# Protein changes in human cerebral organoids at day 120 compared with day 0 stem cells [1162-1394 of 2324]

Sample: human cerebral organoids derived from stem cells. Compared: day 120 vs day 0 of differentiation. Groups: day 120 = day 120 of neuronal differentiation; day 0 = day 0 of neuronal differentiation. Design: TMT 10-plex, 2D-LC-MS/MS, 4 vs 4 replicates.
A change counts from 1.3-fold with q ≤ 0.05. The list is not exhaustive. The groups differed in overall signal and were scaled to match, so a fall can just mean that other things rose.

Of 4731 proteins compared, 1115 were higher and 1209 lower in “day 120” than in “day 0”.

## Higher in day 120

| gene name | name | fold change | replicates agreeing | q |
| --- | --- | --- | --- | --- |
| GIT1 | ARF GTPase-activating protein GIT1 | 1.8× | 4/4 | 0.0002 |
| ATP2B4 | Plasma membrane calcium-transporting ATPase 4 | 1.8× | 4/4 | 0.001 |
| CLVS2/CLVS1 | Clavesin-2 | 1.8× | 3/3 | 0.01 |
| ALDH9A1 | 4-trimethylaminobutyraldehyde dehydrogenase | 1.8× | 4/4 | 0.0002 |
| SDHAF2 | Succinate dehydrogenase assembly factor 2, mitochondrial | 1.8× | 3/3 | 0.006 |
| SLC25A4 | ADP/ATP translocase 1 | 1.8× | 4/4 | 0.0001 |
| ANP32A | Acidic leucine-rich nuclear phosphoprotein 32 family member A | 1.8× | 4/4 | 0.0002 |
| SRC | Proto-oncogene tyrosine-protein kinase Src | 1.8× | 4/4 | 0.0005 |
| ZZEF1 | Zinc finger ZZ-type and EF-hand domain-containing protein 1 | 1.8× | 3/3 | 0.02 |
| DCTN3 | Dynactin subunit 3 | 1.8× | 4/4 | 0.001 |
| PANK4 | 4'-phosphopantetheine phosphatase | 1.8× | 4/4 | 0.0009 |
| GGPS1 | Geranylgeranyl pyrophosphate synthase | 1.8× | 3/3 | 0.004 |
| DCUN1D1 | DCN1-like protein 1 | 1.8× | 3/3 | 0.01 |
| ATP1A3 | Sodium/potassium-transporting ATPase subunit alpha-3 | 1.8× | 4/4 | 0.0005 |
| PPP2R5E | Serine/threonine-protein phosphatase 2A 56 kDa regulatory subunit epsilon isoform | 1.8× | 4/4 | 0.0002 |
| CAP1 | Adenylyl cyclase-associated protein 1 | 1.8× | 4/4 | 0.0003 |
| RAC1/RAC2 | Ras-related C3 botulinum toxin substrate 1 | 1.8× | 4/4 | 0.0007 |
| CYRIB | CYFIP-related Rac1 interactor B | 1.8× | 4/4 | 0.0005 |
| HDGF | Hepatoma-derived growth factor | 1.8× | 4/4 | 0.002 |
| NPEPPS | Puromycin-sensitive aminopeptidase | 1.8× | 4/4 | 0.0001 |
| PFDN1 | Prefoldin subunit 1 | 1.8× | 4/4 | 0.006 |
| CDH2 | Cadherin-2 | 1.8× | 4/4 | 0.0005 |
| IDH1 | Isocitrate dehydrogenase [NADP] cytoplasmic | 1.7× | 4/4 | 0.0004 |
| NAE1 | NEDD8-activating enzyme E1 regulatory subunit | 1.7× | 4/4 | 0.0005 |
| RAB6B | Ras-related protein Rab-6B | 1.7× | 4/4 | 8e-05 |
| CLCN3 | H(+)/Cl(-) exchange transporter 3 | 1.7× | 4/4 | 0.002 |
| ARHGAP21 | Rho GTPase-activating protein 21 | 1.7× | 4/4 | 0.003 |
| GUCY1B1 | Guanylate cyclase soluble subunit beta-1 | 1.7× | 4/4 | 0.007 |
| LCMT1 | Leucine carboxyl methyltransferase 1 | 1.7× | 4/4 | 0.0008 |
| ANO8 | Anoctamin-8 | 1.7× | 3/3 | 0.03 |
| VPS50 | Syndetin | 1.7× | 3/3 | 0.01 |
| RP2 | Protein XRP2 | 1.7× | 4/4 | 0.0003 |
| PSMB3 | Proteasome subunit beta type-3 | 1.7× | 4/4 | 0.0002 |
| ADD2 | Beta-adducin | 1.7× | 4/4 | 0.0008 |
| PRTFDC1 | Phosphoribosyltransferase domain-containing protein 1 | 1.7× | 2/2 | 0.03 |
| FN3K | Fructosamine-3-kinase | 1.7× | 4/4 | 0.003 |
| RAB4A | Ras-related protein Rab-4A | 1.7× | 2/2 | 0.03 |
| ACTR10 | Actin-related protein 10 | 1.7× | 4/4 | 0.0004 |
| NEDD4L | E3 ubiquitin-protein ligase NEDD4-like | 1.7× | 4/4 | 0.001 |
| KCTD1/KCTD21 | BTB/POZ domain-containing protein KCTD1 | 1.7× | 4/4 | 0.01 |
| PRDX5 | Peroxiredoxin-5, mitochondrial | 1.7× | 4/4 | 8e-05 |
| HSBP1 | Heat shock factor-binding protein 1 | 1.7× | 4/4 | 0.002 |
| ARF4 | ADP-ribosylation factor 4 | 1.7× | 4/4 | 0.0003 |
| LAMP2 | Lysosome-associated membrane glycoprotein 2 | 1.7× | 4/4 | 0.001 |
| H6PD | GDH/6PGL endoplasmic bifunctional protein | 1.7× | 4/4 | 0.004 |
| TXN | Thioredoxin | 1.7× | 4/4 | 0.0004 |
| TRIM3 | Tripartite motif-containing protein 3 | 1.7× | 2/2 | 0.009 |
| BCAP29 | B-cell receptor-associated protein 29 | 1.7× | 2/2 | 0.02 |
| GAN | Gigaxonin | 1.7× | 2/2 | 0.04 |
| DCXR | L-xylulose reductase | 1.7× | 4/4 | 0.0003 |
| GPI | Glucose-6-phosphate isomerase | 1.7× | 4/4 | 0.0009 |
| LANCL2 | LanC-like protein 2 | 1.7× | 4/4 | 0.002 |
| FBXL20 | F-box/LRR-repeat protein 20 | 1.7× | 4/4 | 0.008 |
| SBDS | Ribosome maturation protein SBDS | 1.7× | 4/4 | 0.002 |
| SNCA | Alpha-synuclein | 1.7× | 4/4 | 0.001 |
| DYNC1LI1 | Cytoplasmic dynein 1 light intermediate chain 1 | 1.7× | 4/4 | 0.0004 |
| ATP8A1 | Phospholipid-transporting ATPase IA | 1.7× | 4/4 | 0.002 |
| HEXB | Beta-hexosaminidase subunit beta | 1.7× | 4/4 | 0.0002 |
| MARK3 | MAP/microtubule affinity-regulating kinase 3 | 1.7× | 4/4 | 0.0009 |
| GPSM2 | G-protein-signaling modulator 2 | 1.7× | 3/3 | 0.02 |
| HEXA | Beta-hexosaminidase subunit alpha | 1.7× | 4/4 | 0.002 |
| RAP1GAP | Rap1 GTPase-activating protein 1 | 1.7× | 3/3 | 0.009 |
| GMPR2 | GMP reductase 2 | 1.7× | 4/4 | 0.001 |
| ALDOA | Fructose-bisphosphate aldolase A | 1.7× | 4/4 | 0.0003 |
| PDXP | Chronophin | 1.7× | 4/4 | 0.002 |
| PTS | 6-pyruvoyl tetrahydrobiopterin synthase | 1.7× | 2/2 | 0.03 |
| BIN1 | Myc box-dependent-interacting protein 1 | 1.7× | 4/4 | 0.003 |
| CERS1 | Ceramide synthase 1 | 1.7× | 4/4 | 0.005 |
| ARHGAP35 | Rho GTPase-activating protein 35 | 1.7× | 4/4 | 0.0003 |
| IQSEC1 | IQ motif and SEC7 domain-containing protein 1 | 1.7× | 4/4 | 0.002 |
| PRKX/PRKY | cAMP-dependent protein kinase catalytic subunit PRKX | 1.7× | 2/2 | 0.02 |
| PPP5C | Serine/threonine-protein phosphatase 5 | 1.7× | 4/4 | 0.005 |
| MPI | Mannose-6-phosphate isomerase | 1.7× | 4/4 | 0.003 |
| CAP2 | Adenylyl cyclase-associated protein 2 | 1.7× | 4/4 | 0.01 |
| CD200 | OX-2 membrane glycoprotein | 1.7× | 4/4 | 0.004 |
| GPSM1 | G-protein-signaling modulator 1 | 1.7× | 4/4 | 0.005 |
| TUBB | Tubulin beta chain | 1.7× | 4/4 | 0.0006 |
| CPNE1 | Copine-1 | 1.7× | 4/4 | 0.0002 |
| HSP90AA1 | Heat shock protein HSP 90-alpha | 1.7× | 4/4 | 9e-05 |
| ABRAXAS2 | BRISC complex subunit Abraxas 2 | 1.7× | 4/4 | 0.009 |
| SCAI | Protein SCAI | 1.7× | 3/3 | 0.03 |
| DYNC1I1 | Cytoplasmic dynein 1 intermediate chain 1 | 1.7× | 4/4 | 0.009 |
| KIF3A | Kinesin-like protein KIF3A | 1.7× | 4/4 | 0.006 |
| GABARAPL2 | Gamma-aminobutyric acid receptor-associated protein-like 2 | 1.7× | 4/4 | 0.002 |
| ENO1 | Alpha-enolase | 1.7× | 4/4 | 0.0001 |
| DBNL | Drebrin-like protein | 1.7× | 4/4 | 0.001 |
| UBE2M | NEDD8-conjugating enzyme Ubc12 | 1.7× | 4/4 | 0.002 |
| PALM | Paralemmin-1 | 1.7× | 4/4 | 0.001 |
| RAD23B | UV excision repair protein RAD23 homolog B | 1.7× | 4/4 | 0.0006 |
| AP2B1 | AP-2 complex subunit beta | 1.7× | 4/4 | 0.0001 |
| PFKL | ATP-dependent 6-phosphofructokinase, liver type | 1.7× | 4/4 | 0.0006 |
| RETREG2 | Reticulophagy regulator 2 | 1.7× | 4/4 | 0.004 |
| ATP6V1H | V-type proton ATPase subunit H | 1.7× | 4/4 | 0.0006 |
| PGD | 6-phosphogluconate dehydrogenase, decarboxylating | 1.7× | 4/4 | 0.0002 |
| PTPN23 | Tyrosine-protein phosphatase non-receptor type 23 | 1.7× | 4/4 | 0.0006 |
| SLC22A17 | Solute carrier family 22 member 17 | 1.7× | 2/2 | 0.03 |
| PLXNA2 | Plexin-A2 | 1.7× | 4/4 | 0.002 |
| KIF5B | Kinesin-1 heavy chain | 1.7× | 4/4 | 0.0002 |
| PAK4 | Serine/threonine-protein kinase PAK 4 | 1.7× | 4/4 | 0.008 |
| LRRC37A2 | Leucine-rich repeat-containing protein 37A2 | 1.7× | 4/4 | 0.003 |
| NECAB2 | N-terminal EF-hand calcium-binding protein 2 | 1.7× | 4/4 | 0.008 |
| QDPR | Dihydropteridine reductase | 1.7× | 4/4 | 0.03 |
| CIRBP | Cold-inducible RNA-binding protein | 1.7× | 4/4 | 0.004 |
| MAPRE1 | Microtubule-associated protein RP/EB family member 1 | 1.7× | 4/4 | 0.0004 |
| MSN | Moesin | 1.7× | 4/4 | 9e-05 |
| KLC2 | Kinesin light chain 2 | 1.7× | 4/4 | 0.0006 |
| ELMO2 | Engulfment and cell motility protein 2 | 1.7× | 4/4 | 0.01 |
| GSS | Glutathione synthetase | 1.7× | 4/4 | 0.002 |
| PFDN6 | Prefoldin subunit 6 | 1.7× | 4/4 | 0.001 |
| NNT | NAD(P) transhydrogenase, mitochondrial | 1.7× | 4/4 | 0.002 |
| AGPAT3 | 1-acyl-sn-glycerol-3-phosphate acyltransferase gamma | 1.7× | 2/2 | 0.04 |
| ACTR3 | Actin-related protein 3 | 1.7× | 4/4 | 0.0002 |
| GRAMD4 | GRAM domain-containing protein 4 | 1.7× | 3/3 | 0.03 |
| GOT1 | Aspartate aminotransferase, cytoplasmic | 1.7× | 4/4 | 0.0005 |
| FIBP | Acidic fibroblast growth factor intracellular-binding protein | 1.7× | 4/4 | 0.002 |
| FOXK1 | Forkhead box protein K1 | 1.7× | 4/4 | 0.02 |

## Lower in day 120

| gene name | protein | fold change | replicates agreeing | q |
| --- | --- | --- | --- | --- |
| ARGLU1 | Arginine and glutamate-rich protein 1 | 1.8× | 4/4 | 0.002 |
| SACM1L | Phosphatidylinositol-3-phosphatase SAC1 | 1.8× | 4/4 | 0.0002 |
| SSR1 | Translocon-associated protein subunit alpha | 1.8× | 4/4 | 0.0002 |
| ATAD3B | ATPase family AAA domain-containing protein 3B | 1.8× | 4/4 | 0.0008 |
| RPL32 | Large ribosomal subunit protein eL32 | 1.8× | 4/4 | 0.0002 |
| PAK1IP1 | p21-activated protein kinase-interacting protein 1 | 1.8× | 3/3 | 0.006 |
| REXO4 | RNA exonuclease 4 | 1.8× | 4/4 | 0.003 |
| RPS18 | Small ribosomal subunit protein uS13 | 1.8× | 4/4 | 8e-05 |
| BRIX1 | Ribosome biogenesis protein BRX1 homolog | 1.8× | 4/4 | 0.0008 |
| RPS24 | Small ribosomal subunit protein eS24 | 1.8× | 4/4 | 0.0002 |
| NDUFAF1 | Complex I intermediate-associated protein 30, mitochondrial | 1.8× | 4/4 | 0.005 |
| NDUFAF7 | Protein arginine methyltransferase NDUFAF7, mitochondrial | 1.8× | 4/4 | 0.002 |
| CWC27 | Spliceosome-associated protein CWC27 homolog | 1.8× | 4/4 | 0.008 |
| RPS8 | Small ribosomal subunit protein eS8 | 1.7× | 4/4 | 0.0002 |
| TCOF1 | Treacle protein | 1.7× | 4/4 | 0.0007 |
| RBM27 | RNA-binding protein 27 | 1.7× | 4/4 | 0.03 |
| TOMM34 | Mitochondrial import receptor subunit TOM34 | 1.7× | 4/4 | 0.001 |
| UBP1 | Upstream-binding protein 1 | 1.7× | 3/3 | 0.004 |
| GRWD1 | Glutamate-rich WD repeat-containing protein 1 | 1.7× | 4/4 | 0.004 |
| MDC1 | Mediator of DNA damage checkpoint protein 1 | 1.7× | 4/4 | 0.0003 |
| NUP155 | Nuclear pore complex protein Nup155 | 1.7× | 4/4 | 0.0001 |
| MTHFD1 | C-1-tetrahydrofolate synthase, cytoplasmic | 1.7× | 4/4 | 0.0003 |
| PSME3 | Proteasome activator complex subunit 3 | 1.7× | 4/4 | 0.003 |
| EIF2AK4 | eIF-2-alpha kinase GCN2 | 1.7× | 2/2 | 0.02 |
| ZNF146 | Zinc finger protein OZF | 1.7× | 2/2 | 0.05 |
| RPL9 | Large ribosomal subunit protein uL6 | 1.7× | 4/4 | 0.0001 |
| MRPL23 | Large ribosomal subunit protein uL23m | 1.7× | 4/4 | 0.009 |
| NDUFA13 | NADH dehydrogenase [ubiquinone] 1 alpha subcomplex subunit 13 | 1.7× | 4/4 | 0.0003 |
| MRPL13 | Large ribosomal subunit protein uL13m | 1.7× | 4/4 | 0.002 |
| AHCTF1 | Protein ELYS | 1.7× | 3/3 | 0.007 |
| RPS19 | Small ribosomal subunit protein eS19 | 1.7× | 4/4 | 9e-05 |
| TPM4 | Tropomyosin alpha-4 chain | 1.7× | 4/4 | 0.0007 |
| FHL3 | Four and a half LIM domains protein 3 | 1.7× | 2/2 | 0.04 |
| RPL30 | Large ribosomal subunit protein eL30 | 1.7× | 4/4 | 0.0001 |
| NUP88 | Nuclear pore complex protein Nup88 | 1.7× | 4/4 | 0.0004 |
| RRBP1 | Ribosome-binding protein 1 | 1.7× | 4/4 | 0.0002 |
| SPAG7 | Sperm-associated antigen 7 | 1.7× | 3/3 | 0.02 |
| GOT2 | Aspartate aminotransferase, mitochondrial | 1.7× | 4/4 | 0.0002 |
| LPCAT1 | Lysophosphatidylcholine acyltransferase 1 | 1.7× | 4/4 | 0.0002 |
| LRP8 | Low-density lipoprotein receptor-related protein 8 | 1.7× | 4/4 | 0.02 |
| TRIM28 | Transcription intermediary factor 1-beta | 1.7× | 4/4 | 0.0002 |
| MRPL35 | Large ribosomal subunit protein bL35m | 1.7× | 2/2 | 0.04 |
| IPO4 | Importin-4 | 1.7× | 4/4 | 0.004 |
| POU2F1 | POU domain, class 2, transcription factor 1 | 1.7× | 3/3 | 0.02 |
| NDUFB1 | NADH dehydrogenase [ubiquinone] 1 beta subcomplex subunit 1 | 1.7× | 4/4 | 0.002 |
| MRPL48 | Large ribosomal subunit protein mL48 | 1.7× | 4/4 | 0.002 |
| SMPD4 | Sphingomyelin phosphodiesterase 4 | 1.7× | 4/4 | 0.001 |
| DAZAP1 | DAZ-associated protein 1 | 1.7× | 4/4 | 0.0005 |
| PTCD3 | Small ribosomal subunit protein mS39 | 1.7× | 4/4 | 0.009 |
| DPY30 | Protein dpy-30 homolog | 1.7× | 4/4 | 0.0002 |
| NUP85 | Nuclear pore complex protein Nup85 | 1.7× | 4/4 | 0.0006 |
| ELAC2 | Zinc phosphodiesterase ELAC protein 2 | 1.7× | 3/3 | 0.02 |
| MRPL45 | Large ribosomal subunit protein mL45 | 1.7× | 4/4 | 0.003 |
| BRF1 | Transcription factor IIIB 90 kDa subunit | 1.7× | 4/4 | 0.003 |
| PARD6B | Partitioning defective 6 homolog beta | 1.7× | 4/4 | 0.005 |
| THY1 | Thy-1 membrane glycoprotein | 1.7× | 4/4 | 0.0002 |
| ARMCX2 | Armadillo repeat-containing X-linked protein 2 | 1.7× | 4/4 | 0.005 |
| WDR33 | pre-mRNA 3' end processing protein WDR33 | 1.7× | 3/3 | 0.003 |
| CAD | Multifunctional protein CAD | 1.7× | 4/4 | 0.0005 |
| RPS14 | Small ribosomal subunit protein uS11 | 1.7× | 4/4 | 0.0006 |
| ALG1 | Chitobiosyldiphosphodolichol beta-mannosyltransferase | 1.7× | 4/4 | 0.0007 |
| NUP205 | Nuclear pore complex protein Nup205 | 1.7× | 4/4 | 0.0002 |
| ORC5 | Origin recognition complex subunit 5 | 1.7× | 4/4 | 0.008 |
| ARFGEF1/ARFGEF2 | Brefeldin A-inhibited guanine nucleotide-exchange protein 1 | 1.7× | 4/4 | 0.001 |
| FOXRED1 | FAD-dependent oxidoreductase domain-containing protein 1 | 1.7× | 3/3 | 0.007 |
| MYL6 | Myosin light polypeptide 6 | 1.7× | 4/4 | 0.0005 |
| TRIM25 | E3 ubiquitin/ISG15 ligase TRIM25 | 1.7× | 4/4 | 0.0009 |
| AARS2 | Alanine--tRNA ligase, mitochondrial | 1.7× | 4/4 | 0.001 |
| ARHGEF40 | Rho guanine nucleotide exchange factor 40 | 1.7× | 2/2 | 0.03 |
| ACSL3 | Fatty acid CoA ligase Acsl3 | 1.7× | 4/4 | 0.0005 |
| STOML2 | Stomatin-like protein 2, mitochondrial | 1.7× | 4/4 | 0.0003 |
| TDP1 | Tyrosyl-DNA phosphodiesterase 1 | 1.7× | 2/2 | 0.01 |
| RBM14 | RNA-binding protein 14 | 1.7× | 4/4 | 0.0006 |
| PHF6 | PHD finger protein 6 | 1.7× | 4/4 | 0.0003 |
| EXOSC4 | Exosome complex component RRP41 | 1.7× | 4/4 | 0.01 |
| ATIC | Bifunctional purine biosynthesis protein ATIC | 1.7× | 4/4 | 0.0004 |
| GALNT1 | Polypeptide N-acetylgalactosaminyltransferase 1 | 1.7× | 4/4 | 0.002 |
| EHMT1 | Histone-lysine N-methyltransferase EHMT1 | 1.7× | 4/4 | 0.01 |
| MLH1 | DNA mismatch repair protein Mlh1 | 1.7× | 3/3 | 0.02 |
| NUP160 | Nuclear pore complex protein Nup160 | 1.7× | 4/4 | 0.0003 |
| WBP11 | WW domain-binding protein 11 | 1.7× | 4/4 | 0.002 |
| ERMP1 | Endoplasmic reticulum metallopeptidase 1 | 1.7× | 3/3 | 0.02 |
| NSUN2 | RNA cytosine C(5)-methyltransferase NSUN2 | 1.7× | 4/4 | 0.003 |
| TRIM24 | Transcription intermediary factor 1-alpha | 1.7× | 4/4 | 0.0006 |
| EZH2 | Histone-lysine N-methyltransferase EZH2 | 1.7× | 3/3 | 0.01 |
| SF3B4 | Splicing factor 3B subunit 4 | 1.7× | 4/4 | 0.001 |
| PCM1 | Pericentriolar material 1 protein | 1.7× | 4/4 | 0.001 |
| TAX1BP3 | Tax1-binding protein 3 | 1.7× | 4/4 | 0.007 |
| PPT1 | Palmitoyl-protein thioesterase 1 | 1.7× | 4/4 | 0.0007 |
| GRPEL1 | GrpE protein homolog 1, mitochondrial | 1.7× | 4/4 | 0.0005 |
| DDX20 | Probable ATP-dependent RNA helicase DDX20 | 1.7× | 4/4 | 0.002 |
| UMPS | Uridine 5'-monophosphate synthase | 1.7× | 4/4 | 0.0004 |
| RPL17 | Large ribosomal subunit protein uL22 | 1.7× | 4/4 | 0.0008 |
| NCL | Nucleolin | 1.7× | 4/4 | 0.0006 |
| ATP1A1 | Sodium/potassium-transporting ATPase subunit alpha-1 | 1.7× | 4/4 | 0.0002 |
| RACK1 | Small ribosomal subunit protein RACK1 | 1.7× | 4/4 | 0.0002 |
| MRPL47 | Large ribosomal subunit protein uL29m | 1.7× | 4/4 | 0.004 |
| TUBA1C | Tubulin alpha-1C chain | 1.7× | 4/4 | 0.0004 |
| NMRAL1 | NmrA-like family domain-containing protein 1 | 1.7× | 2/2 | 0.04 |
| FASN | Fatty acid synthase | 1.7× | 4/4 | 8e-05 |
| CALD1 | Caldesmon 1 | 1.7× | 4/4 | 0.003 |
| NOSIP | Nitric oxide synthase-interacting protein | 1.7× | 4/4 | 0.005 |
| POLDIP2 | Polymerase delta-interacting protein 2 | 1.7× | 4/4 | 0.0006 |
| POLR2K | DNA-directed RNA polymerases I, II, and III subunit RPABC4 | 1.7× | 2/2 | 0.02 |
| HDAC1 | Histone deacetylase 1 | 1.7× | 3/3 | 0.005 |
| PLD3 | 5'-3' exonuclease PLD3 | 1.7× | 4/4 | 0.0008 |
| GTF2I | General transcription factor II-I | 1.7× | 4/4 | 9e-05 |
| ADPGK | ADP-dependent glucokinase | 1.7× | 4/4 | 0.003 |
| NLE1 | Notchless protein homolog 1 | 1.7× | 3/3 | 0.009 |
| IMPDH2 | Inosine-5'-monophosphate dehydrogenase 2 | 1.7× | 4/4 | 9e-05 |
| DDOST | Dolichyl-diphosphooligosaccharide--protein glycosyltransferase 48 kDa subunit | 1.7× | 4/4 | 0.0002 |
| SFRP1 | Secreted frizzled-related protein 1 | 1.7× | 3/3 | 0.006 |
| NAT10 | RNA cytidine acetyltransferase | 1.7× | 4/4 | 0.0006 |
| NKRF | NF-kappa-B-repressing factor | 1.7× | 4/4 | 0.003 |
| RBM4 | RNA-binding protein 4 | 1.7× | 4/4 | 0.0002 |
| FUBP3 | Far upstream element-binding protein 3 | 1.7× | 4/4 | 0.0002 |
| BOD1 | Biorientation of chromosomes in cell division protein 1 | 1.7× | 3/3 | 0.01 |